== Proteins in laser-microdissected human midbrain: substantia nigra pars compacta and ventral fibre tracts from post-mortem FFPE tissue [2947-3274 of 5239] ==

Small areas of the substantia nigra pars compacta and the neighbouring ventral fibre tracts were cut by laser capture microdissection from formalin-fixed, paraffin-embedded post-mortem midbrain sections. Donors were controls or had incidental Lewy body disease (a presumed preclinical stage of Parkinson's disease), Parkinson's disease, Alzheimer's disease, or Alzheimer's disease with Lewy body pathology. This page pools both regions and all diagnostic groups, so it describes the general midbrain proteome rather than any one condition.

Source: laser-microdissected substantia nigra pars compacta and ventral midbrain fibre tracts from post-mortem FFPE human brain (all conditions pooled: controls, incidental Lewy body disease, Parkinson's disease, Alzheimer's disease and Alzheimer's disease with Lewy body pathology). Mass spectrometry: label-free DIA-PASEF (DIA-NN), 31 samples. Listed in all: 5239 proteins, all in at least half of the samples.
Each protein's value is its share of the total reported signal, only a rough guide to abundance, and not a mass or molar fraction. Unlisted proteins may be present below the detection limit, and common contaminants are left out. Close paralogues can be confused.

JPT2 (Jupiter microtubule associated homolog 2): 40 ppm; SCLY (Selenocysteine lyase): 40 ppm; SLC22A23 (Solute carrier family 22 member 23): 40 ppm; EFS (Embryonal Fyn-associated substrate): 40 ppm; TMT1B (Thiol S-methyltransferase TMT1B): 40 ppm; CSNK1D (Casein kinase I isoform delta): 40 ppm; APBB1 (Amyloid beta precursor protein binding family B member 1): 40 ppm; PUF60 (Poly(U)-binding-splicing factor PUF60): 40 ppm; UBE2Q1 (Ubiquitin-conjugating enzyme E2 Q1): 40 ppm; MRPL22 (Large ribosomal subunit protein uL22m): 40 ppm; HIP1 (Huntingtin-interacting protein 1): 40 ppm; PITPNC1 (Cytoplasmic phosphatidylinositol transfer protein 1): 40 ppm; SSR1 (Translocon-associated protein subunit alpha): 40 ppm; STXBP5L (Syntaxin-binding protein 5-like): 40 ppm; BTN3A3 (Butyrophilin subfamily 3 member A3): 40 ppm; MVK (Mevalonate kinase): 40 ppm; CORO7 (Coronin-7): 40 ppm; GABARAPL1 (Gamma-aminobutyric acid receptor-associated protein-like 1): 40 ppm; SQOR (Sulfide:quinone oxidoreductase, mitochondrial): 40 ppm.
HECW2 (E3 ubiquitin-protein ligase HECW2): 40 ppm; UGT8 (2-hydroxyacylsphingosine 1-beta-galactosyltransferase): 40 ppm; ARL15 (ADP-ribosylation factor-like protein 15): 40 ppm; TCEAL3 (Transcription elongation factor A protein-like 3): 40 ppm; EXOC7 (Exocyst complex component 7): 40 ppm; RPA3 (Replication protein A 14 kDa subunit): 40 ppm; SF3B2 (Splicing factor 3B subunit 2): 40 ppm; SLC25A33 (Solute carrier family 25 member 33): 40 ppm; CIAO3 (Cytosolic iron-sulfur assembly component 3): 40 ppm; CDC42EP4 (Cdc42 effector protein 4): 40 ppm; CERT1 (Ceramide transfer protein): 40 ppm; COMMD10 (COMM domain-containing protein 10): 40 ppm; GABBR2 (Gamma-aminobutyric acid type B receptor subunit 2): 40 ppm; ITGB2 (Integrin beta-2): 40 ppm; CAMSAP3 (Calmodulin-regulated spectrin-associated protein 3): 40 ppm; LUZP1 (Leucine zipper protein 1): 40 ppm; ACSF3 (Malonate--CoA ligase ACSF3, mitochondrial): 40 ppm; AMDHD2 (N-acetylglucosamine-6-phosphate deacetylase): 40 ppm; FBXO22 (F-box only protein 22): 40 ppm.
ABCC4 (ATP-binding cassette sub-family C member 4): 40 ppm; IGSF11 (Immunoglobulin superfamily member 11): 40 ppm; AGFG1 (Arf-GAP domain and FG repeat-containing protein 1): 40 ppm; CBR4 (3-oxoacyl-[acyl-carrier-protein] reductase): 39 ppm; GCAT (2-amino-3-ketobutyrate coenzyme A ligase, mitochondrial): 39 ppm; SH3GL1 (Endophilin-A2): 39 ppm; BLOC1S2 (Biogenesis of lysosome-related organelles complex 1 subunit 2): 39 ppm; ARPIN (Arpin): 39 ppm; PIK3C3 (Phosphatidylinositol 3-kinase catalytic subunit type 3): 39 ppm; GRIN1 (Glutamate receptor ionotropic, NMDA 1): 39 ppm; ACSF2 (Medium-chain acyl-CoA ligase ACSF2, mitochondrial): 39 ppm; ADSS1 (Adenylosuccinate synthetase isozyme 1): 39 ppm; HSPA13 (Heat shock 70 kDa protein 13): 39 ppm; ABCB7 (Iron-sulfur clusters transporter ABCB7, mitochondrial): 39 ppm; RALY (RNA-binding protein Raly): 39 ppm; PLEKHA1 (Pleckstrin homology domain-containing family A member 1): 39 ppm; PRPS2 (Ribose-phosphate pyrophosphokinase 2): 39 ppm; CYGB (Cytoglobin): 39 ppm; CPNE9 (Copine-9): 39 ppm.
AP3M1 (AP-3 complex subunit mu-1): 39 ppm; DHCR7 (7-dehydrocholesterol reductase): 39 ppm; JCHAIN (Immunoglobulin J chain): 39 ppm; POMGNT2 (Protein O-linked-mannose beta-1,4-N-acetylglucosaminyltransferase 2): 39 ppm; TRAPPC12 (Trafficking protein particle complex subunit 12): 39 ppm; PELO (Protein pelota homolog): 39 ppm; DENND10 (DENN domain-containing protein 10): 39 ppm; LUC7L2 (Putative RNA-binding protein Luc7-like 2): 39 ppm; OCRL (Inositol polyphosphate 5-phosphatase OCRL): 39 ppm; ORM2 (Alpha-1-acid glycoprotein 2): 39 ppm; ITIH5 (Inter-alpha-trypsin inhibitor heavy chain H5): 39 ppm; HSPA6 (Heat shock 70 kDa protein 6): 39 ppm; ARHGAP35 (Rho GTPase-activating protein 35): 39 ppm; DHX30 (ATP-dependent RNA helicase DHX30): 39 ppm; TTC39B (Tetratricopeptide repeat protein 39B): 39 ppm; CLPTM1 (Putative lipid scramblase CLPTM1): 39 ppm; SORCS2 (VPS10 domain-containing receptor SorCS2): 39 ppm; HECTD3 (E3 ubiquitin-protein ligase HECTD3): 39 ppm; TBC1D19 (TBC1 domain family member 19): 39 ppm.
STX8 (Syntaxin-8): 39 ppm; PFDN5 (Prefoldin subunit 5): 39 ppm; NHLRC2 (NHL repeat-containing protein 2): 38 ppm; ABCF3 (ATP-binding cassette sub-family F member 3): 38 ppm; SHOC2 (Leucine-rich repeat protein SHOC-2): 38 ppm; PNPLA8 (Calcium-independent phospholipase A2-gamma): 38 ppm; PSD2 (PH and SEC7 domain-containing protein 2): 38 ppm; FBLN5 (Fibulin-5): 38 ppm; MTMR7 (Phosphatidylinositol-3-phosphate phosphatase MTMR7): 38 ppm; USP10 (Ubiquitin carboxyl-terminal hydrolase 10): 38 ppm; SF1 (Splicing factor 1): 38 ppm; EMC7 (Endoplasmic reticulum membrane protein complex subunit 7): 38 ppm; KIF16B (Kinesin-like protein KIF16B): 38 ppm; TSC22D3 (TSC22 domain family protein 3): 38 ppm; RAB31 (Ras-related protein Rab-31): 38 ppm; CACNA2D2 (Voltage-dependent calcium channel subunit alpha-2/delta-2): 38 ppm; THNSL1 (Threonine synthase-like 1): 38 ppm; GABRB1 (Gamma-aminobutyric acid receptor subunit beta-1): 38 ppm; NF2 (Merlin): 38 ppm.
CCDC47 (PAT complex subunit CCDC47): 38 ppm; DNAJC3 (DnaJ homolog subfamily C member 3): 38 ppm; NFIC (Nuclear factor 1 C-type): 38 ppm; FNTB (Protein farnesyltransferase subunit beta): 38 ppm; IGHV5-51 (Immunoglobulin heavy variable 5-51): 38 ppm; TBCEL (Tubulin-specific chaperone cofactor E-like protein): 38 ppm; RRBP1 (Ribosome-binding protein 1): 38 ppm; CIT (Citron Rho-interacting kinase): 38 ppm; KIF3B (Kinesin-like protein KIF3B): 38 ppm; PANK2 (Pantothenate kinase 2, mitochondrial): 38 ppm; GRM3 (Metabotropic glutamate receptor 3): 38 ppm; MYH1 (Myosin-1): 38 ppm; RAPGEF4 (Rap guanine nucleotide exchange factor 4): 38 ppm; UROD (Uroporphyrinogen decarboxylase): 38 ppm; STS (Steryl-sulfatase): 38 ppm; RPL5 (Large ribosomal subunit protein uL18): 38 ppm; PIK3R1 (Phosphatidylinositol 3-kinase regulatory subunit alpha): 38 ppm; ILVBL (2-hydroxyacyl-CoA lyase 2): 38 ppm; SF3B1 (Splicing factor 3B subunit 1): 38 ppm.
IDI1 (Isopentenyl-diphosphate Delta-isomerase 1): 38 ppm; DTYMK (Thymidylate kinase): 38 ppm; KIFAP3 (Kinesin-associated protein 3): 38 ppm; CCDC51 (Mitochondrial potassium channel): 38 ppm; CORO2A (Coronin-2A): 38 ppm; NSUN2 (RNA cytosine C(5)-methyltransferase NSUN2): 38 ppm; PDIA2 (Protein disulfide-isomerase A2): 37 ppm; ARHGAP21 (Rho GTPase-activating protein 21): 37 ppm; CNOT1 (CCR4-NOT transcription complex subunit 1): 37 ppm; PDE6D (Retinal rod rhodopsin-sensitive cGMP 3',5'-cyclic phosphodiesterase subunit delta): 37 ppm; SLC17A7 (Vesicular glutamate transporter 1): 37 ppm; JAK1 (Tyrosine-protein kinase JAK1): 37 ppm; RANBP9 (Ran-binding protein 9): 37 ppm; ARMC8 (Armadillo repeat-containing protein 8): 37 ppm; CPSF7 (Cleavage and polyadenylation specificity factor subunit 7): 37 ppm; LMAN2 (Vesicular integral-membrane protein VIP36): 37 ppm; ATXN2L (Ataxin-2-like protein): 37 ppm; ITGA6 (Integrin alpha-6): 37 ppm; C1QC (Complement C1q subcomponent subunit C): 37 ppm.
RPS27L (Ribosomal protein eS27-like): 37 ppm; CUTC (Copper homeostasis protein cutC homolog): 37 ppm; PRRT1 (Proline-rich transmembrane protein 1): 37 ppm; KCMF1 (E3 ubiquitin-protein ligase KCMF1): 37 ppm; ARHGEF11 (Rho guanine nucleotide exchange factor 11): 37 ppm; LRRC4B (Leucine-rich repeat-containing protein 4B): 37 ppm; TBK1 (Serine/threonine-protein kinase TBK1): 37 ppm; EIF2B5 (Translation initiation factor eIF2B subunit epsilon): 37 ppm; TBC1D13 (TBC1 domain family member 13): 37 ppm; PRKCI (Protein kinase C iota type): 37 ppm; ATP1B3 (Sodium/potassium-transporting ATPase subunit beta-3): 37 ppm; NEBL (Nebulette): 37 ppm; ARVCF (Splicing regulator ARVCF): 37 ppm; MTMR1 (Phosphatidylinositol-3-phosphate phosphatase MTMR1): 37 ppm; OSGEP (tRNA N6-adenosine threonylcarbamoyltransferase): 37 ppm; TCP11L1 (T-complex protein 11-like protein 1): 37 ppm; EGLN1 (Egl nine homolog 1): 37 ppm; STARD10 (START domain-containing protein 10): 37 ppm; TNXB (Tenascin-X): 37 ppm.
SEC23IP (SEC23-interacting protein): 37 ppm; MOSPD2 (Motile sperm domain-containing protein 2): 37 ppm; SYNE1 (Nesprin-1): 37 ppm; CKM (Creatine kinase M-type): 37 ppm; SEPSECS (O-phosphoseryl-tRNA(Sec) selenium transferase): 37 ppm; PHKB (Phosphorylase b kinase regulatory subunit beta): 37 ppm; PAK4 (Serine/threonine-protein kinase PAK 4): 37 ppm; AACS (Acetoacetyl-CoA synthetase): 37 ppm; PYCR3 (Pyrroline-5-carboxylate reductase 3): 37 ppm; USP54 (Ubiquitin carboxyl-terminal hydrolase 54): 37 ppm; MACROH2A2 (Core histone macro-H2A.2): 37 ppm; EVL (Ena/VASP-like protein): 37 ppm; MAP4K4 (Mitogen-activated protein kinase kinase kinase kinase 4): 36 ppm; SEMA7A (Semaphorin-7A): 36 ppm; PARVA (Alpha-parvin): 36 ppm; CLCN3 (H(+)/Cl(-) exchange transporter 3): 36 ppm; EIF3D (Eukaryotic translation initiation factor 3 subunit D): 36 ppm; RRAS2 (Ras-related protein R-Ras2): 36 ppm; MGLL (Monoglyceride lipase): 36 ppm.
GNA12 (Guanine nucleotide-binding protein subunit alpha-12): 36 ppm; TOR1A (Torsin-1A): 36 ppm; SETD7 (Histone-lysine N-methyltransferase SETD7): 36 ppm; SPON1 (Spondin-1): 36 ppm; TSPAN7 (Tetraspanin-7): 36 ppm; SRP54 (Signal recognition particle subunit SRP54): 36 ppm; ERAP1 (Endoplasmic reticulum aminopeptidase 1): 36 ppm; NOVA2 (RNA-binding protein Nova-2): 36 ppm; PRTN3 (Myeloblastin): 36 ppm; SMC3 (Structural maintenance of chromosomes protein 3): 36 ppm; PIGK (GPI-anchor transamidase): 36 ppm; COQ6 (Ubiquinone biosynthesis monooxygenase COQ6, mitochondrial): 36 ppm; SGSM1 (Small G protein signaling modulator 1): 36 ppm; RALGAPA1 (Ral GTPase-activating protein subunit alpha-1): 36 ppm; SERPINC1 (Antithrombin-III): 36 ppm; WNK2 (Serine/threonine-protein kinase WNK2): 36 ppm; PRPF8 (Pre-mRNA-processing-splicing factor 8): 36 ppm; COMTD1 (Catechol O-methyltransferase domain-containing protein 1): 36 ppm; UBE2Z (Ubiquitin-conjugating enzyme E2 Z): 36 ppm.
RPL30 (Large ribosomal subunit protein eL30): 36 ppm; TMPPE (Transmembrane protein with metallophosphoesterase domain): 36 ppm; GSKIP (GSK3B-interacting protein): 36 ppm; KCNJ6 (G protein-activated inward rectifier potassium channel 2): 36 ppm; PRXL2B (Prostamide/prostaglandin F synthase): 36 ppm; CLCC1 (Chloride channel CLIC-like protein 1): 36 ppm; SELENOF (Selenoprotein F): 36 ppm; MTMR10 (Myotubularin-related protein 10): 36 ppm; NAA30 (N-alpha-acetyltransferase 30): 36 ppm; HEBP2 (Heme-binding protein 2): 36 ppm; CLIP3 (CAP-Gly domain-containing linker protein 3): 36 ppm; GNPDA2 (Glucosamine-6-phosphate deaminase 2): 36 ppm; SOD3 (Extracellular superoxide dismutase [Cu-Zn]): 36 ppm; KATNAL1 (Katanin p60 ATPase-containing subunit A-like 1): 36 ppm; HMGCS1 (Hydroxymethylglutaryl-CoA synthase, cytoplasmic): 36 ppm; TRAPPC2/TRAPPC2B (Trafficking protein particle complex subunit 2): 36 ppm; DDI2 (Protein DDI1 homolog 2): 36 ppm; ZPR1 (Zinc finger protein ZPR1): 36 ppm; WDR13 (WD repeat-containing protein 13): 35 ppm.
CHN1 (N-chimaerin): 35 ppm; TIGAR (Fructose-2,6-bisphosphatase TIGAR): 35 ppm; STAC2 (SH3 and cysteine-rich domain-containing protein 2): 35 ppm; USP31 (Ubiquitin carboxyl-terminal hydrolase 31): 35 ppm; RNF11 (RING finger protein 11): 35 ppm; MPRIP (Myosin phosphatase Rho-interacting protein): 35 ppm; AGO1 (Protein argonaute-1): 35 ppm; CPOX (Oxygen-dependent coproporphyrinogen-III oxidase, mitochondrial): 35 ppm; SFT2D2 (Vesicle transport protein SFT2B): 35 ppm; ISCA1 (Iron-sulfur cluster assembly 1 homolog, mitochondrial): 35 ppm; COX20 (Cytochrome c oxidase assembly protein COX20, mitochondrial): 35 ppm; EPHB1 (Ephrin type-B receptor 1): 35 ppm; AGPS (Alkyldihydroxyacetonephosphate synthase, peroxisomal): 35 ppm; STX16 (Syntaxin-16): 35 ppm; RFK (Riboflavin kinase): 35 ppm; CACNA2D3 (Voltage-dependent calcium channel subunit alpha-2/delta-3): 35 ppm; SLC20A2 (Sodium-dependent phosphate transporter 2): 35 ppm; BCKDK (Branched-chain alpha-ketoacid dehydrogenase kinase): 35 ppm; MX1 (Interferon-induced GTP-binding protein Mx1): 35 ppm.
WASH6P (WAS protein family homolog 6): 35 ppm; STX18 (Syntaxin-18): 35 ppm; SCO1 (Protein SCO1 homolog, mitochondrial): 35 ppm; ANK1 (Ankyrin-1): 35 ppm; VPS50 (Syndetin): 35 ppm; MFSD10 (Major facilitator superfamily domain-containing protein 10): 35 ppm; RAB8A (Ras-related protein Rab-8A): 35 ppm; ARHGEF37 (Rho guanine nucleotide exchange factor 37): 35 ppm; SEZ6L (Seizure 6-like protein): 35 ppm; FBL (rRNA 2'-O-methyltransferase fibrillarin): 35 ppm; PDP1 ([Pyruvate dehydrogenase [acetyl-transferring]]-phosphatase 1, mitochondrial): 35 ppm; TRAPPC6B (Trafficking protein particle complex subunit 6B): 35 ppm; ADIRF (Adipogenesis regulatory factor): 35 ppm; FLAD1 (FAD synthase): 35 ppm; ZZEF1 (Zinc finger ZZ-type and EF-hand domain-containing protein 1): 35 ppm; DEGS1 (Sphingolipid delta(4)-desaturase DES1): 35 ppm; STRIP1 (Striatin-interacting protein 1): 35 ppm; CNTNAP4 (Contactin-associated protein-like 4): 35 ppm; FAM171B (Protein FAM171B): 35 ppm.
LEMD2 (LEM domain-containing protein 2): 35 ppm; HECTD1 (E3 ubiquitin-protein ligase HECTD1): 35 ppm; SPRYD4 (SPRY domain-containing protein 4): 35 ppm; LRBA (Lipopolysaccharide-responsive and beige-like anchor protein): 35 ppm; ENTPD3 (Ectonucleoside triphosphate diphosphohydrolase 3): 34 ppm; FPGT (Fucose-1-phosphate guanylyltransferase): 34 ppm; FKBP5 (Peptidyl-prolyl cis-trans isomerase FKBP5): 34 ppm; SLC6A3 (Sodium-dependent dopamine transporter): 34 ppm; AGAP1 (Arf-GAP with GTPase, ANK repeat and PH domain-containing protein 1): 34 ppm; RMC1 (Regulator of MON1-CCZ1 complex): 34 ppm; BRI3BP (BRI3-binding protein): 34 ppm; SPCS2 (Signal peptidase complex subunit 2): 34 ppm; RBM39 (RNA-binding protein 39): 34 ppm; EIF2AK2 (Interferon-induced, double-stranded RNA-activated protein kinase): 34 ppm; VTI1A (Vesicle transport through interaction with t-SNAREs homolog 1A): 34 ppm; APCS (Serum amyloid P-component): 34 ppm; OTUD6B (Deubiquitinase OTUD6B): 34 ppm; STRN3 (Striatin-3): 34 ppm; ATG5 (Autophagy protein 5): 34 ppm.
SESTD1 (SEC14 domain and spectrin repeat-containing protein 1): 34 ppm; PRKCD (Protein kinase C delta type): 34 ppm; NRXN2 (Neurexin-2): 34 ppm; SLC25A20 (Mitochondrial carnitine/acylcarnitine carrier protein): 34 ppm; LRRC20 (Leucine-rich repeat-containing protein 20): 34 ppm; GPAA1 (GPI-anchor transamidase component GPAA1): 34 ppm; PARS2 (Probable proline--tRNA ligase, mitochondrial): 34 ppm; WDR45 (WD repeat domain phosphoinositide-interacting protein 4): 34 ppm; IRS2 (Insulin receptor substrate 2): 34 ppm; GRM5 (Metabotropic glutamate receptor 5): 34 ppm; NOP58 (Nucleolar protein 58): 34 ppm; SHPK (Sedoheptulokinase): 34 ppm; TYMP (Thymidine phosphorylase): 34 ppm; FA2H (Fatty acid 2-hydroxylase): 34 ppm; CPEB3 (Cytoplasmic polyadenylation element-binding protein 3): 34 ppm; STARD7 (StAR-related lipid transfer protein 7, mitochondrial): 34 ppm; POF1B (Protein POF1B): 34 ppm; KAZN (Kazrin): 34 ppm; ITPA (Inosine triphosphate pyrophosphatase): 34 ppm.
CABP1 (Calcium-binding protein 1): 34 ppm; SRPRA (Signal recognition particle receptor subunit alpha): 34 ppm; QTRT1 (Queuine tRNA-ribosyltransferase catalytic subunit 1): 34 ppm; AARS2 (Alanine--tRNA ligase, mitochondrial): 34 ppm; RETREG2 (Reticulophagy regulator 2): 34 ppm; FGF2 (Fibroblast growth factor 2): 34 ppm; PPL (Periplakin): 34 ppm; MED14 (Mediator of RNA polymerase II transcription subunit 14): 34 ppm; PDK1 ([Pyruvate dehydrogenase (acetyl-transferring)] kinase isozyme 1, mitochondrial): 34 ppm; LSM6 (U6 snRNA-associated Sm-like protein LSm6): 34 ppm; FRYL (Protein furry homolog-like): 34 ppm; AGPAT1 (1-acyl-sn-glycerol-3-phosphate acyltransferase alpha): 34 ppm; BZW2 (eIF5-mimic protein 1): 34 ppm; WDR41 (WD repeat-containing protein 41): 34 ppm; VAMP7 (Vesicle-associated membrane protein 7): 34 ppm; ATP13A1 (Endoplasmic reticulum transmembrane helix translocase): 34 ppm; LPAR1 (Lysophosphatidic acid receptor 1): 34 ppm; PRR36 (Proline-rich protein 36): 34 ppm; MEAK7 (MTOR-associated protein MEAK7): 34 ppm.
PPP6R3 (Serine/threonine-protein phosphatase 6 regulatory subunit 3): 34 ppm; ITIH2 (Inter-alpha-trypsin inhibitor heavy chain H2): 34 ppm; RPS6KA3 (Ribosomal protein S6 kinase alpha-3): 34 ppm; VCPIP1 (Deubiquitinating protein VCPIP1): 34 ppm; CETN2 (Centrin-2): 34 ppm; F8A1 (40-kDa huntingtin-associated protein): 34 ppm; MAEA (E3 ubiquitin-protein transferase MAEA): 33 ppm; ATXN3 (Ataxin-3): 33 ppm; QPCTL (Glutaminyl-peptide cyclotransferase-like protein): 33 ppm; SPTA1 (Spectrin alpha chain, erythrocytic 1): 33 ppm; IAH1 (Isoamyl acetate-hydrolyzing esterase 1 homolog): 33 ppm; EIF3M (Eukaryotic translation initiation factor 3 subunit M): 33 ppm; DPM1 (Dolichol-phosphate mannosyltransferase subunit 1): 33 ppm; CHMP4A (Charged multivesicular body protein 4a): 33 ppm; ORMDL1 (ORM1-like protein 1): 33 ppm; CPSF6 (Cleavage and polyadenylation specificity factor subunit 6): 33 ppm; MARS2 (Methionine--tRNA ligase, mitochondrial): 33 ppm; DOCK1 (Dedicator of cytokinesis protein 1): 33 ppm; AKT1 (RAC-alpha serine/threonine-protein kinase): 33 ppm.
DYSF (Dysferlin): 33 ppm; NOP56 (Nucleolar protein 56): 33 ppm; EFL1 (Elongation factor-like GTPase 1): 33 ppm; ANKMY2 (Ankyrin repeat and MYND domain-containing protein 2): 33 ppm; API5 (Apoptosis inhibitor 5): 33 ppm.